# Dbndd1 (Dysbindin domain-containing protein 1) in Rattus norvegicus

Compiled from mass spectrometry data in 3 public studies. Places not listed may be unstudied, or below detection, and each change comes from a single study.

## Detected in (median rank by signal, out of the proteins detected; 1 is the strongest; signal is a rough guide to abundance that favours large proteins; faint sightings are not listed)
- cerebral cortex — #2700 of 3900 (1 study)
- neurointermediate lobe of pituitary — #3800 of 6800 (1 study)

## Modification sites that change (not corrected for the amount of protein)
- T137 phosphorylation (Q5M831): hyperosmotic stress vs untreated — differentiated rat L6 myotubes — 4.3× lower (n=3)